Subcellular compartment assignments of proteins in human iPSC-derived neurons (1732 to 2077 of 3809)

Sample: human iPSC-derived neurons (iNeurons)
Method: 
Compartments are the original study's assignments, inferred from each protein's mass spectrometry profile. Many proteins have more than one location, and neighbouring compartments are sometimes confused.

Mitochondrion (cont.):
Symbol,Note
MAOA,
MARCHF5,
MARS2,
MAVS,
MCAT,
MCCC1,
MCU,
MCUR1,
MDH2,
ME3,
MECR,
MET,UniProt gives membrane and secreted
METTL15,
MFF,
MFN1,
MFN2,
MGME1,
MGST3,
MICOS10,
MICOS13,
MICU2,
MICU3,
MIPEP,
MIX23,
MKKS,
MLYCD,
MMAA,
MMAB,
MMUT,
MPC2,
MRM3,
MRPL1,
MRPL11,
MRPL13,
MRPL14,
MRPL15,
MRPL16,
MRPL17,
MRPL18,
MRPL19,
MRPL2,
MRPL20,
MRPL21,
MRPL22,
MRPL24,
MRPL27,
MRPL28,
MRPL30,
MRPL32,
MRPL37,
MRPL38,
MRPL39,
MRPL4,
MRPL40,
MRPL41,
MRPL42,
MRPL43,
MRPL44,
MRPL46,
MRPL47,
MRPL48,
MRPL49,
MRPL50,
MRPL51,
MRPL53,
MRPL55,
MRPL57,
MRPL58,
MRPL9,
MRPS10,
MRPS12,
MRPS14,
MRPS15,
MRPS16,
MRPS18A,
MRPS18B,
MRPS18C,
MRPS2,
MRPS21,
MRPS22,
MRPS23,
MRPS25,
MRPS26,
MRPS28,
MRPS30,
MRPS31,
MRPS33,
MRPS34,
MRPS35,
MRPS5,
MRPS6,
MRPS7,
MRPS9,
MRRF,
MSRB2,
MT-ATP6,
MT-ATP8,
MT-CO2,
MT-ND4,
MT-ND5,
MTARC1,
MTCH1,
MTCH2,
MTERF4,
MTFMT,
MTFR1L,
MTHFD2,
MTIF2,
MTNAP1,
MTPAP,
MTRF1L,
MTX1,
MTX3,
NADK2,
NARS2,
NDUFA10,
NDUFA11,
NDUFA12,
NDUFA13,
NDUFA2,
NDUFA3,
NDUFA4,
NDUFA5,
NDUFA6,
NDUFA7,
NDUFA8,
NDUFA9,
NDUFAB1,
NDUFAF1,
NDUFAF2,
NDUFAF3,
NDUFAF4,
NDUFAF5,
NDUFAF7,
NDUFB1,
NDUFB10,
NDUFB11,
NDUFB3,
NDUFB4,
NDUFB5,
NDUFB6,
NDUFB7,
NDUFB9,
NDUFC2,
NDUFS1,
NDUFS2,
NDUFS3,
NDUFS4,
NDUFS5,
NDUFS6,
NDUFS7,
NDUFS8,
NDUFV1,
NDUFV2,
NDUFV3,
NFS1,
NFU1,
NIPSNAP1,
NIPSNAP2,
NIPSNAP3A,UniProt gives cytoplasm and cytosol
NME3,
NME4,
NNT,
NOCT,
NT5DC2,UniProt gives cytoplasm
NT5DC3,
OAT,
OCIAD1,UniProt gives endosome
OCIAD2,
OGDHL,
OPA1,
OPA3,
OSGEPL1,
OXCT1,
OXSM,
PARK7,
PARL,
PARS2,
PC,
PCCB,
PCDHA6,UniProt gives cell membrane and secreted
PCK2,
PDCD10,UniProt gives cytoplasm and Golgi
PDHB,
PDHX,
PDK1,
PDK3,
PDP1,
PDPR,
PHB1,
PHB2,
PLGRKT,UniProt gives cell membrane
PLPBP,
PMPCB,
PNKD,
PNPLA4,
PNPT1,
POLDIP2,
POLG,
POLG2,
POLRMT,
PPA2,
PPHLN1,UniProt gives nucleus and cytoplasm
PPIF,
PPOX,
PPTC7,
PRDX3,
PRKAR1B,UniProt gives cell membrane
PRORP,
PTCD3,
PTGES2,UniProt gives Golgi and cytoplasm
PXYLP1,UniProt gives Golgi
PYCR2,
QRSL1,
RCC1L,
RDH13,
RHOT2,
RMDN1,UniProt gives cytoplasm and cytoskeleton
RMDN3,
ROCK1,UniProt gives cytoplasm and cytoskeleton
RTN4IP1,
S100A10,
SAMM50,
SARS2,
SCO1,
SCO2,
SDHA,
SDHAF2,
SDHAF4,
SDHB,
SDHD,
SDR39U1,
SEC24A,UniProt gives cytoplasmic vesicle and copii-coated vesicle membrane
SERAC1,
SETD9,
SFXN1,
SFXN2,
SFXN4,
SIRT3,
SLC25A1,
SLC25A11,
SLC25A12,
SLC25A13,
SLC25A20,
SLC25A22,
SLC25A23,
SLC25A24,
SLC25A29,
SLC25A3,
SLC25A33,
SLC25A36,
SLC25A4,
SLC25A44,
SLC25A46,
SLC25A5,
SLC25A51,
SLC25A53,
SLC25A6,
SLC30A9,
SLC35A4,
SMIM12,UniProt gives membrane
SMIM20,
SOD2,
SPRYD4,
SSBP1,
STOML2,
SUCLA2,
SUCLG1,
SUCLG2,
SUOX,
SUPV3L1,
SYNJ2BP-COX16,
TACO1,
TAMM41,
TARS2,
TDRKH,
TFAM,
TFB2M,
THEM4,
THG1L,
THNSL1,
TIMM10,
TIMM13,
TIMM21,
TIMM23,
TIMM29,
TIMM44,
TIMM50,
TIMM8B,
TIMM9,
TIMMDC1,
TMEM11,
TMEM126A,
TMEM160,
TMEM177,
TMEM65,
TMEM70,
TMLHE,
TNKS,UniProt gives cytoplasm and Golgi
TOMM20,
TOMM22,
TOMM34,
TOMM40,
TOMM40L,
TOMM70,
TRAK1,
TRAP1,
TRMT10C,
TRMT61B,
TRNT1,
TSFM,
TST,
TTC19,
TTC3,UniProt gives nucleus and cytoplasm
TUFM,
TWF2,UniProt gives cytoplasm and cytoskeleton
TXN2,
UBAC1,UniProt gives cytoplasm
UBFD1,
UQCC2,
UQCR10,
UQCRB,
UQCRC1,
UQCRC2,
UQCRFS1,
UQCRH,
UQCRQ,
UTP25,UniProt gives nucleus and nucleolus
UTRN,UniProt gives postsynaptic cell membrane and cytoplasm
VAMP1,
VDAC1,
VDAC2,
VDAC3,
VPS13D,
WARS2,
WIPI1,UniProt gives Golgi and endosome
YARS2,
YBEY,UniProt gives nucleus
hCG_1984214,

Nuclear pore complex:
GCLM
NUP107
NUP133
NUP155
NUP160
NUP188
NUP205